**LOC107924402 (Citrate synthase), Gossypium hirsutum**

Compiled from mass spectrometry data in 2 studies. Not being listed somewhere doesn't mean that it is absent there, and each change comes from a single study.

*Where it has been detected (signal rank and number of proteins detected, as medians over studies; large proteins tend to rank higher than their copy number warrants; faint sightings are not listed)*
• anther; no. 54 of 3100 (1 study)
• mature pollen; no. 160 of 4400 (1 study)
• pollen, uninucleate microspore stage; no. 330 of 4400 (1 study)
• pollen, tetrad stage; no. 380 of 4400 (1 study)
• pollen, binucleate microspore stage; no. 440 of 4500 (1 study)
• leaf; no. 520 of 3000 (1 study)
• pollen; no. 400 of 810 (1 study)